== Exocyst complex component 7 (EXOC7), Sus scrofa ==

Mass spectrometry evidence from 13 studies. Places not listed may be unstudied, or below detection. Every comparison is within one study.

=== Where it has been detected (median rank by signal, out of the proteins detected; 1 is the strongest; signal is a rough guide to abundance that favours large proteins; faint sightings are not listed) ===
caudate nucleus  #1500 of 5100 (1 study)
right atrium  #1600 of 5200 (1 study)
right ventricle  #1600 of 5000 (1 study)
left ventricle  #1600 of 5000 (1 study)
pancreatic ductal organoids  #2000 of 8300 (1 study)
left atrium  #1600 of 5200 (1 study)
cerebral cortex  #1700 of 4600 (1 study)
lung lower lobe  #1500 of 3200 (1 study)
lung upper lobe  #1500 of 2900 (1 study)
anterior pituitary cells  #2400 of 6400 (1 study)
pituitary gland  #2400 of 6400 (1 study)
endometrium  #2200 of 5100 (1 study)
lung  #2500 of 4600 (1 study)
kidney  #2300 of 3300 (1 study)
lung  #3300 of 6100 (1 study)
liver  #3100 of 5600 (1 study)
pancreas  #3400 of 6500 (2 studies, 3100 to 3700)